== Protein CELLULOSE SYNTHASE INTERACTIVE 1 (CSI1) in Arabidopsis thaliana [F4IIM1] ==

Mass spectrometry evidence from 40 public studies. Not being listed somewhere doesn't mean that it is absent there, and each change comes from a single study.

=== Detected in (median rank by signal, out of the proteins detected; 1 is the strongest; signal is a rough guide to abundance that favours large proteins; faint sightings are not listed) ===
embryo: #710 of 1900 (1 study)
root: #1300 of 6600 (5 studies, 550 to 1900)
leaf epidermis (Arabidopsis thaliana with Fusarium graminearum): #1200 of 3600 (1 study)
leaf epidermis: #1300 of 3700 (1 study)
seedling: #1600 of 4500 (14 studies, middle half 1200 to 2300)
cultured cells: #1900 of 5100 (2 studies, 1200 to 2700)
cell suspension culture: #2000 of 4800 (1 study)
shoot: #2000 of 4400 (5 studies, 1300 to 2200)
rosette: #2100 of 3800 (3 studies, 820 to 2400)
whole plant: #2400 of 4900 (3 studies, 1400 to 3800)
seed: #3400 of 7800 (1 study)

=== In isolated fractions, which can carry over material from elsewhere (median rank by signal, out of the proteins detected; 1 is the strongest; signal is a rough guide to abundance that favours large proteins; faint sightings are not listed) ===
cultured cells, clathrin-coated vesicles: #460 of 3400 (1 study)
root, plasma membrane: #850 of 4800 (1 study)
inflorescence, nuclei-enriched extract: #780 of 3200 (1 study)

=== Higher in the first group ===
seeds of Arabidopsis thaliana accession Col-0 | imbibed (48 h) vs after-ripened seeds, monosomal fraction | 2.9-fold (n=3)
seeds of Arabidopsis thaliana accession Col-0 | imbibed (48 h) vs freshly harvested seeds, polysomal fraction | 5.2-fold (n=3)

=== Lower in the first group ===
leaves of 28-day-old Arabidopsis thaliana plants | pNHP1 line vs wild type | 1.5-fold (n=3)
leaves of 28-day-old Arabidopsis thaliana plants | pNHP2 line vs wild type | 2.7-fold (n=3)
seeds of Arabidopsis thaliana accession Cvi-0 vs seeds of Arabidopsis thaliana accession Col-0 | Cvi-0 vs Col-0, imbibed seeds, monosomal fraction | 4.4-fold (n=3)
seeds of Arabidopsis thaliana accession Cvi-0 vs seeds of Arabidopsis thaliana accession Col-0 | Cvi-0 vs Col-0, imbibed seeds, polysomal fraction | 6.7-fold (n=3)
whole seedlings of Arabidopsis thaliana Col-0 grown 3 days in the dark | 72 h white light vs 0 h (etiolated) | 3-fold (n=3)
whole Arabidopsis thaliana plants | var1-1 mutant vs wild type, under cold stress at 12 °C | 2-fold (n=3)
Arabidopsis thaliana Col-0 plants | carbon starvation vs control with carbon | 2.6-fold (n=4)
Arabidopsis thaliana plants | carbon starvation vs control with carbon, in atg5 knockout | 4.8-fold (n=4)
Arabidopsis thaliana plants | carbon starvation vs control with carbon, in atg7 knockout | 2.6-fold (n=4)
Arabidopsis thaliana plants | carbon starvation vs control with carbon, in atg8 nine-gene mutant | 32-fold (n=4)

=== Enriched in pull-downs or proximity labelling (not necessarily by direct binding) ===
anti-GFP pull-downs from nuclei-enriched leaf fractions of Arabidopsis thaliana plants infiltrated with Pseudomonas syringae pv. tomato DC3000 avrRps4 | EDS1-YFP pull-down vs TRB1-GFP pull-down | 4.1-fold (n=4)
streptavidin pull-downs from biotin-treated rhm1-1 mutant seedlings expressing TurboID-YFP-LTI6b vs streptavidin pull-downs from biotin-treated rhm1-1 mutant seedlings without TurboID construct | TurboID-YFP-LTI6b pull-down vs untagged rhm1-1 background | 6.9-fold (n=3)
shoots of 3-week-old Arabidopsis thaliana seedlings | 5PCP-InsP5 bead pull-down vs control beads | quantified only in InsP7 analog beads (n=2)